LOC100792637 – RRM domain-containing protein in Glycine max

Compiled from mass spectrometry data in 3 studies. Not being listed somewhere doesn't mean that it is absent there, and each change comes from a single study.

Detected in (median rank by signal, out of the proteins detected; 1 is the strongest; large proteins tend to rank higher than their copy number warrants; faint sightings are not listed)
- root | #1600 of 5500 (1 study)
- alternative protein food | #2300 of 4300 (1 study)
- leaf | #3000 of 7200 (1 study)